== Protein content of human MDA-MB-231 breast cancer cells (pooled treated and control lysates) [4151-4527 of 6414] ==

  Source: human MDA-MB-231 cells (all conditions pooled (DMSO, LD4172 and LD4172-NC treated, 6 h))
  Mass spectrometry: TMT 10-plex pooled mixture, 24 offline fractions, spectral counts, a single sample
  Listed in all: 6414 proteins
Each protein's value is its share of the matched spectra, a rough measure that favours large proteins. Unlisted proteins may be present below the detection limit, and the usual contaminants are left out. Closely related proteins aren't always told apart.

  GGCX	66 ppm
  PSMB10	66 ppm
  LIFR	66 ppm
  SBF2	66 ppm
  PTPN9	66 ppm
  CTCF	66 ppm
  SGSH	66 ppm
  AGFG1	66 ppm
  LSM6	66 ppm
  ADAM8	66 ppm
  HSF1	66 ppm
  E2F1	66 ppm
  RUNX1	66 ppm
  MVK	66 ppm
  TRIM26	66 ppm
  TMED1	66 ppm
  Mgu	66 ppm
  NFIC	66 ppm
  POLR3D	66 ppm
  CD74	66 ppm
  RAB43	66 ppm
  LRRC8C	66 ppm
  SPTLC3	66 ppm
  FAM120C	66 ppm
  ATP11B	66 ppm
  DFFA	66 ppm
  TOR1A	66 ppm
  UNC13B	66 ppm
  NFS1	66 ppm
  FIBP	66 ppm
  NCK2	66 ppm
  BUD23	66 ppm
  GTPBP6	66 ppm
  FZD6	66 ppm
  MAN1A2	66 ppm
  GGCT	66 ppm
  ERN1	66 ppm
  UBXN7	66 ppm
  PCF11	66 ppm
  HAUS5	66 ppm
  KDM4B	66 ppm
  TRUB2	66 ppm
  RECK	66 ppm
  NUDT3	66 ppm
  COL1A1	66 ppm
  ACSF2	66 ppm
  VTI1A	66 ppm
  USP13	66 ppm
  GALNS	66 ppm
  ZFPL1	66 ppm
  VAPB	66 ppm
  ATG7	66 ppm
  TDP2	66 ppm
  FUCA1	66 ppm
  CD14	66 ppm
  POLR2M	66 ppm
  RALA	66 ppm
  TBXAS1	66 ppm
  RBMS1	66 ppm
  CORO1A	66 ppm
  CTH	66 ppm
  ZEB1	66 ppm
  MAP3K1	66 ppm
  IL6ST	66 ppm
  PRKCI	66 ppm
  NR2C2	66 ppm
  COMP	66 ppm
  PDLIM4	66 ppm
  ALDH5A1	66 ppm
  CLCN3	66 ppm
  PMS2	66 ppm
  RASSF7	66 ppm
  CENPC	66 ppm
  GABPB1	66 ppm
  EHHADH	66 ppm
  SNUPN	66 ppm
  SCAF4	66 ppm
  CEP152	66 ppm
  CDC45	66 ppm
  BICD1	66 ppm
  CPS1	66 ppm
  DOCK6	66 ppm
  IKBKE	66 ppm
  TOP3B	66 ppm
  PLCG2	66 ppm
  SHMT1	66 ppm
  MST1R	66 ppm
  DIP2A	66 ppm
  IQSEC1	66 ppm
  SAMD9L	66 ppm
  LRRC45	66 ppm
  UHRF2	66 ppm
  GAR1	66 ppm
  ORC3	66 ppm
  TRAFD1	66 ppm
  MAP2K7	66 ppm
  PLD2	66 ppm
  RGL2	66 ppm
  TRAPPC3	66 ppm
  LANCL1	66 ppm
  PEX1	66 ppm
  ZNF292	66 ppm
  CDC40	66 ppm
  DEPDC5	66 ppm
  RBL2	66 ppm
  RASA3	66 ppm
  CENPI	66 ppm
  HSD17B11	66 ppm
  NAV3	66 ppm
  KSR1	66 ppm
  CDAN1	66 ppm
  DHX40	66 ppm
  RHOT1	66 ppm
  SPICE1	66 ppm
  STK11IP	66 ppm
  ZNF687	66 ppm
  GUF1	66 ppm
  LZTR1	66 ppm
  JMY	66 ppm
  ZBTB38	66 ppm
  UXS1	66 ppm
  STK38	66 ppm
  TSEN2	66 ppm
  DIPK2A	66 ppm
  DDHD1	66 ppm
  KMT2C	66 ppm
  FLCN	66 ppm
  ZSCAN18	66 ppm
  ADAMTS15	66 ppm
  GPX8	66 ppm
  USP33	66 ppm
  DYNC2I1	66 ppm
  ARAP3	66 ppm
  SSH1	66 ppm
  CIR1	66 ppm
  CHD1L	66 ppm
  ISCA2	66 ppm
  CCDC91	66 ppm
  CYTH1	66 ppm
  STIL	66 ppm
  ZKSCAN8	66 ppm
  FAM98C	66 ppm
  EDRF1	66 ppm
  CCDC14	66 ppm
  TBC1D10B	66 ppm
  TPRN	66 ppm
  KLHL26	66 ppm
  PAN3	66 ppm
  ODF2	66 ppm
  DNAJC21	66 ppm
  RABL3	66 ppm
  OBI1	66 ppm
  HAUS3	66 ppm
  LMBRD2	66 ppm
  PSRC1	66 ppm
  ABRAXAS1	66 ppm
  ZNF574	66 ppm
  CYB5R4	66 ppm
  MCM10	66 ppm
  ERMP1	66 ppm
  ATG9A	66 ppm
  DGLUCY	66 ppm
  POGZ	66 ppm
  NFATC2	66 ppm
  ABCC5	66 ppm
  DYRK1A	66 ppm
  PNPLA2	66 ppm
  QTRT1	66 ppm
  BCL2L13	66 ppm
  TIMM21	66 ppm
  DPCD	66 ppm
  KATNB1	66 ppm
  NDC1	66 ppm
  CRACR2A	66 ppm
  TSEN34	66 ppm
  CCM2	66 ppm
  TRIR	66 ppm
  TSG101	66 ppm
  MPHOSPH9	66 ppm
  CRBN	66 ppm
  GBP4	66 ppm
  RCHY1	66 ppm
  FRMD6	66 ppm
  PBK	66 ppm
  IMP4	66 ppm
  TRIM11	66 ppm
  MTERF3	66 ppm
  ESS2	66 ppm
  RCN3	66 ppm
  NSUN4	66 ppm
  TAMM41	66 ppm
  CCDC127	66 ppm
  NOB1	66 ppm
  CIZ1	66 ppm
  FBXO3	66 ppm
  RPF2	66 ppm
  DAG1	66 ppm
  DPH1	66 ppm
  UBXN6	66 ppm
  ISCU	66 ppm
  GGNBP2	66 ppm
  CENPH	66 ppm
  CHMP3	66 ppm
  DSN1	66 ppm
  C1orf198	66 ppm
  ZNF644	66 ppm
  WDR55	66 ppm
  NRDE2	66 ppm
  SAP30BP	66 ppm
  WDR76	66 ppm
  FKRP	66 ppm
  MRPL47	66 ppm
  UTP3	66 ppm
  TOPORS	66 ppm
  ACSS1	66 ppm
  STAU2	66 ppm
  QPCTL	66 ppm
  TECR	66 ppm
  SUCO	66 ppm
  SHPK	66 ppm
  RNF25	66 ppm
  TACO1	66 ppm
  MTARC2	66 ppm
  LYPLAL1	66 ppm
  NOP9	66 ppm
  KHDC4	66 ppm
  PTAR1	66 ppm
  SPRED1	66 ppm
  KANSL1	66 ppm
  GET4	66 ppm
  ARHGAP27	66 ppm
  ANKRD13D	66 ppm
  SMARCD3	66 ppm
  TAPT1	66 ppm
  ARL6IP4	66 ppm
  LPCAT4	66 ppm
  ACBD5	66 ppm
  CDR2L	66 ppm
  RABGAP1L	66 ppm
  DCAF10	66 ppm
  TBRG4	66 ppm
  BLTP1	66 ppm
  TMEM132A	66 ppm
  ECM1	66 ppm
  NCOA1	66 ppm
  TRADD	66 ppm
  TAF7	66 ppm
  SHB	66 ppm
  PGM5	66 ppm
  FZD2	66 ppm
  YRDC	66 ppm
  C5orf22	66 ppm
  RALGPS2	66 ppm
  NUBPL	66 ppm
  EMG1	66 ppm
  CHSY1	66 ppm
  COPS5	66 ppm
  CORO2A	66 ppm
  GGH	66 ppm
  SLC9A6	66 ppm
  SLC44A1	66 ppm
  BRK1	66 ppm
  PTPMT1	66 ppm
  DTD1	66 ppm
  ZNF507	66 ppm
  TBC1D5	66 ppm
  KIF18A	66 ppm
  ZZZ3	66 ppm
  FRAS1	66 ppm
  TENT4B	66 ppm
  ZDHHC13	66 ppm
  ASXL1	66 ppm
  SRRM1	66 ppm
  CARNMT1	66 ppm
  SLC15A4	66 ppm
  SCCPDH	66 ppm
  TICAM1	66 ppm
  MSRA	55 ppm
  ACTR10	55 ppm
  MAN1B1	55 ppm
  ANGPTL2	55 ppm
  TRMT112	55 ppm
  ZNHIT2	55 ppm
  CHORDC1	55 ppm
  GGA3	55 ppm
  MRPS18A	55 ppm
  NKIRAS1	55 ppm
  PSD3	55 ppm
  MRPL22	55 ppm
  KLHL11	55 ppm
  DNAJC17	55 ppm
  IMP3	55 ppm
  TTC7A	55 ppm
  UFSP2	55 ppm
  AGPAT5	55 ppm
  PRR12	55 ppm
  CSRNP1	55 ppm
  NOL7	55 ppm
  STX8	55 ppm
  SMYD2	55 ppm
  SDC1	55 ppm
  GTF2A1	55 ppm
  MRPS21	55 ppm
  PLP2	55 ppm
  EIF4EBP2	55 ppm
  BAD	55 ppm
  ANAPC16	55 ppm
  ADPGK	55 ppm
  LXN	55 ppm
  HINT2	55 ppm
  TSSC4	55 ppm
  PTRH2	55 ppm
  CIAO2B	55 ppm
  MRPS28	55 ppm
  MAN2B2	55 ppm
  SATB2	55 ppm
  SERINC1	55 ppm
  MYDGF	55 ppm
  KCNQ5	55 ppm
  TSR2	55 ppm
  NANP	55 ppm
  SPPL2B	55 ppm
  BLOC1S5	55 ppm
  WHAMM	55 ppm
  SCARB1	55 ppm
  GTF2H4	55 ppm
  CDK4	55 ppm
  SEPSECS	55 ppm
  RAB24	55 ppm
  PSMG2	55 ppm
  ERGIC1	55 ppm
  UTP4	55 ppm
  APOBEC3D	55 ppm
  MCUR1	55 ppm
  RP9	55 ppm
  FBH1	55 ppm
  NUP43	55 ppm
  TNRC6A	55 ppm
  CHST14	55 ppm
  SPC24	55 ppm
  SLC43A3	55 ppm
  AVL9	55 ppm
  NKAP	55 ppm
  RUSC2	55 ppm
  CLASRP	55 ppm
  CNPY4	55 ppm
  PUSL1	55 ppm
  PHACTR4	55 ppm
  THNSL1	55 ppm
  SMAP1	55 ppm
  CCDC117	55 ppm
  KIAA1143	55 ppm
  SLC25A36	55 ppm
  WDR89	55 ppm
  ARHGAP39	55 ppm
  TMEM165	55 ppm
  PLEKHA1	55 ppm
  PLEKHA3	55 ppm
  ACTR8	55 ppm
  PSTPIP2	55 ppm
  CAAP1	55 ppm
  ILRUN	55 ppm
  GOLPH3L	55 ppm
  NELFA	55 ppm
  GAN	55 ppm
  MRPL18	55 ppm
  MAGT1	55 ppm
  MIS12	55 ppm
  CCDC90B	55 ppm
  UNK	55 ppm
  VPS39	55 ppm
  CHMP4A	55 ppm
  PDCD10	55 ppm
  LMF2	55 ppm
  DHRS4	55 ppm
  DCTN5	55 ppm
  WAC	55 ppm